**PDPR (Pyruvate dehydrogenase phosphatase regulatory subunit), Sus scrofa**

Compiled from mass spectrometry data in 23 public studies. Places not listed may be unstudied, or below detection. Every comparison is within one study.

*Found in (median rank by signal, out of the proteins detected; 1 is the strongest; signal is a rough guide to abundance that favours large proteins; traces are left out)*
anterior pituitary cells [rank 500 of 6400 (1 study)]
heart [rank 610 of 2400 (1 study)]
oocytes [rank 610 of 1700 (1 study)]
sperm [rank 580 of 1300 (1 study)]
granulosa cells [rank 970 of 3100 (1 study)]
heart left ventricle [rank 900 of 2400 (2 studies, 880 to 920)]
caudate nucleus [rank 1500 of 5100 (1 study)]
heart [rank 840 of 1400 (1 study)]
pituitary gland [rank 1800 of 6400 (1 study)]
left atrium [rank 1600 of 5200 (1 study)]
longissimus dorsi muscle [rank 1700 of 5100 (1 study)]
cerebral cortex [rank 1600 of 4600 (1 study)]
right atrium [rank 1800 of 5200 (1 study)]
left ventricle [rank 1700 of 5000 (1 study)]
kidney [rank 1500 of 3300 (1 study)]
lung [rank 2000 of 6100 (1 study)]
peripheral blood mononuclear cells [rank 1500 of 2800 (1 study)]
right ventricle [rank 2100 of 5000 (1 study)]
lung [rank 1700 of 2800 (2 studies, 600 to 2900)]
pancreas [rank 2800 of 6500 (2 studies, 2400 to 3200)]
endometrium [rank 2900 of 5100 (1 study)]
liver [rank 3800 of 5600 (1 study)]
pancreatic ductal organoids [rank 4600 of 8300 (1 study)]

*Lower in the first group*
Duchenne muscular dystrophy model (DMD exon 52 deletion) vs wild type — skeletal muscle (tibialis cranialis) of 3.5-month-old pigs — 2.1-fold (n=3)